== Beta-crystallin B1 (crybb1l1) in Danio rerio [E7F8M1] ==

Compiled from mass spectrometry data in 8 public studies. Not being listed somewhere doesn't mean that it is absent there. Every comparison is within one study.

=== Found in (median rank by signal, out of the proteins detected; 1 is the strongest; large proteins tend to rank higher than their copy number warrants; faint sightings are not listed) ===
- larva [rank 110 of 3700 (2 studies, 23 to 200)]
- eye [rank 120 of 1700 (2 studies, 110 to 120)]
- embryo [rank 160 of 1500 (3 studies, 140 to 170)]

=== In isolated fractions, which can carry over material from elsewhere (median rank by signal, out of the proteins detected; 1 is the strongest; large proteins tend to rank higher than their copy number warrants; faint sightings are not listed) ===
- lens, cortex [rank 33 of 1600 (1 study)]
- lens, nucleus [rank 35 of 1500 (1 study)]

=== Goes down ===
- eif2b3 knockout vs wild type [deyolked whole zebrafish larvae]: 2.3-fold (n=3)